ETS-related transcription factor Elf-2 (Elf2), Mus musculus [Q9JHC9]

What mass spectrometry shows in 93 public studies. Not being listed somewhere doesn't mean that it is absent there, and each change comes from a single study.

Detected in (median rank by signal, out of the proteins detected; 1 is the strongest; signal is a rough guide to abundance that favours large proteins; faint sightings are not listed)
- ileum	#1600 of 6100 (1 study)
- IMG microglial cells	#2800 of 8300 (1 study)
- blood progenitor cells	#3100 of 8300 (1 study)
- E0771 cells	#2900 of 6000 (1 study)
- bone marrow pro/pre-B cells	#2400 of 4200 (1 study)
- spleen B cells	#3000 of 5900 (2 studies, 2800 to 3100)
- MIN6 cells	#3600 of 8300 (1 study)
- B cells	#3300 of 6800 (2 studies, 2700 to 4000)
- retina	#3600 of 7300 (3 studies, 3100 to 3900)
- heart	#3000 of 4900 (1 study)
- CD4+ T cells	#3600 of 7100 (5 studies, 2400 to 4300)
- lung tumor	#2900 of 4400 (1 study)
- dentate gyrus	#3000 of 4700 (1 study)
- mIMCD-3 cells	#3000 of 4700 (1 study)
- Th2 cells	#3800 of 7100 (1 study)
- microglia	#3600 of 6500 (4 studies, 3100 to 4000)
- activated B cells	#4000 of 7800 (2 studies, 3900 to 4100)
- head	#3400 of 5800 (1 study)
- thymus	#4100 of 8000 (1 study)
- round spermatids	#3600 of 6100 (2 studies, 2900 to 4300)
- hematopoietic progenitor cells	#3800 of 6600 (1 study)
- spermatogonia	#4000 of 7300 (1 study)
- embryonic stem cells	#3600 of 5600 (8 studies, middle half 3100 to 4300)
- CD8+ T cells	#4000 of 7100 (7 studies, 1000 to 4500)
- embryo	#3600 of 5700 (1 study)
- MEF cells	#3500 of 5100 (1 study)
- ML-1 cells	#4100 of 7000 (1 study)
- MutuDC cells	#4000 of 6400 (1 study)
- blood myeloid cells	#3900 of 6000 (1 study)
- Neuro-2a cells	#4300 of 7200 (2 studies, 4100 to 4500)
- pluripotent stem cells	#4200 of 7000 (1 study)
- J774A.1 cells	#3900 of 5900 (1 study)
- anterior presomitic mesoderm	#4400 of 7500 (1 study)
- BV-2 cells	#4000 of 6100 (2 studies, 3800 to 4200)
- ovary	#4500 of 7900 (1 study)
- somites	#4400 of 7500 (1 study)
- embryonic fibroblasts	#4500 of 7700 (3 studies, 3900 to 5500)
- spinal cord stem cell cultures	#4500 of 7700 (1 study)
- glomerulus	#4100 of 6200 (2 studies, 4000 to 4200)
- testis	#4800 of 8600 (3 studies, 3900 to 5500)
- embryo head	#4500 of 7400 (1 study)
- liver	#4300 of 6500 (1 study)
- cytotoxic T cells	#4400 of 6800 (3 studies, 4000 to 4400)
- MH22a cells	#4300 of 6300 (1 study)
- spleen	#4900 of 8100 (3 studies, 1800 to 5200)
- spermatocytes	#4600 of 7000 (1 study)
- T cells	#4600 of 6800 (2 studies, 4200 to 5000)
- posterior presomitic mesoderm	#4800 of 7400 (1 study)
- Hepa 1-6 cells	#5100 of 7800 (1 study)
- hepatoma cells	#5300 of 8600 (1 study)
- spinal cord macrophages	#5400 of 8400 (1 study)
- glomeruli	#6200 of 9700 (1 study)

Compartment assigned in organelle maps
- nuclear chromatin	E14TG2a cells
- chromatin	E14TG2a cells

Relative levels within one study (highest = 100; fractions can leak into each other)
- microglia 100, BV-2 cells 6, cultured microglia 4
- fractions of neural stem cells: nucleus 100, whole 40, cytosol 28

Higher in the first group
- chromatin purified by SPACE from 46C mouse embryonic stem cells | 2i + LIF medium vs serum + LIF medium | 2× (n=2)
- mouse embryonic stem cell-derived gastruloids | 120 h vs 0 h | 1.6× (n=3)

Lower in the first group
- primary B cells from mouse lymph nodes, activated in culture | LPS + IL-4 stimulation vs naive | 3.1× (n=3)
- primary B cells from mouse lymph nodes | activated vs naive | 2× (n=3)
- splenic CD23+ B cells from mice, purified and stimulated in vitro | TLR9 ligand added vs none, in wild-type B cells stimulated with anti-IgM and anti-CD40 | 1.3× (n=4)
- splenic CD23+ B cells from mice, purified and stimulated in vitro | TLR9 ligand added vs none, in Rock1 knockout B cells stimulated with anti-IgM and anti-CD40 | 1.3× (n=4)
- B cells purified from lymph nodes of adult C57BL/6 mice | anti-CD40 + IL-4 (40 h) vs naive | 1.8× (n=3)
- B cells purified from lymph nodes of adult C57BL/6 mice | anti-IgM (40 h) vs naive | 1.8× (n=3)
- B cells purified from lymph nodes of adult C57BL/6 mice | anti-IgM + anti-CD40 (40 h) vs naive | 2× (n=3)
- B cells purified from lymph nodes of adult C57BL/6 mice | anti-IgM + anti-CD40 + IL-4 (40 h) vs naive | 2.2× (n=3)
- B cells purified from lymph nodes of adult C57BL/6 mice | anti-IgM + IL-4 (40 h) vs naive | 1.8× (n=3)
- primary CD4+ T cells from mice transduced with an empty vector | CD3/CD28 activation for 24 h vs non-stimulated, empty vector | 1.6× (n=4)
- primary CD4+ T cells from mice transduced with an empty vector | CD3/CD28 activation for 48 h vs non-stimulated, empty vector | 1.8× (n=4)
- EpCAM+ colonic epithelial cells sorted from distal colon of C57BL/6 mice | C. rodentium-attached vs non-attached cells, wild-type infection at 6 dpi | 1.5× (n=3)
- mouse embryonic stem cells (E14TG2a) differentiated towards epiblast-like cells | 48 h of epiblast-like cell induction vs untreated | 1.8× (n=4)
- mouse embryonic stem cells (E14TG2a) differentiated towards epiblast-like cells | 72 h of epiblast-like cell induction vs untreated | 1.5× (n=4)
- mouse E14Tg2a embryonic stem cells | serum/LIF steady state vs 2iL ground state | 2.7× (n=3)
- mouse E14Tg2a embryonic stem cells | epiblast-like stem cells (72 h) vs 2iL ground state | 3.2× (n=3)
- mouse E14Tg2a embryonic stem cells | 2iL to serum/LIF for 1 day vs 2iL | 2.9× (n=3)
- mouse E14Tg2a embryonic stem cells | 2iL to serum/LIF for 3 days vs 2iL | 3.8× (n=3)
- mouse E14Tg2a embryonic stem cells | 2iL to serum/LIF for 7 days vs 2iL | 4× (n=3)
- mouse embryonic fibroblast (MEF) cells | osmotic stress (sucrose 450 mosm/L, 24 h) vs control medium, both Bpgm knockdown | 2× (n=5)
- mouse RAW264.7 macrophage cells | heat stress vs control | 1.8× (n=3)
- RAW264.7-Dox-Cas9 mouse macrophage cells with Cas9 induced by doxycycline | LPS vs untreated, in ROSA control knockout cells | 2.9× (n=3)
- sorted male germ cells from mouse testis | round spermatids vs late diplotene spermatocytes | 1.5× (n=3)
- in vitro-expanded IL-17-producing γδ T cells from mouse lymph nodes | IL-1β and IL-23 (psoriatic) vs IL-7 alone (homeostatic) | 1.6× (n=12)

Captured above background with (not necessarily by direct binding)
- DNA pull-downs from nuclear extracts of mouse 38B9 pre-B lymphoma cells | wild-type Emu enhancer bait vs Emu enhancer with reversed CORE sequence bait | 3.1× (n=6)
- anti-HA pull-downs from mouse B3 pre-B cells | HA-IKZF1 wild-type pull-down vs control cells pull-down | 22× (n=3)
- streptavidin pull-downs of nuclear lysates from mouse embryonic stem cells expressing BASU-tagged constructs | TAF3 reader-BASU pull-down vs nuclear BASU alone | 3.9× (n=4)

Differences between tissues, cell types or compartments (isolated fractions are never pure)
- mouse neural stem cells | nucleus vs whole cell input | 2.5× higher (n=4)
- mouse neural stem cells | nucleus vs cytosol | 3.1× higher (n=4)

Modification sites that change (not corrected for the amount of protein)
- S370 phosphorylation (Q9JHC9): mouse Ba/F3 pro-B cells expressing JAK2 V617F | Ybx1 shRNA knockdown vs non-targeting shRNA | 1.7× higher (n=4)
- S372 phosphorylation (Q9JHC9): mouse Ba/F3 pro-B cells expressing JAK2 | ruxolitinib and EPO vs EPO alone, wild-type JAK2 | 3.3× higher (n=4)
- T374 phosphorylation (Q9JHC9): mouse Ba/F3 pro-B cells expressing JAK2 | ruxolitinib and EPO vs EPO alone, wild-type JAK2 | quantified only in WT EPO (n=4)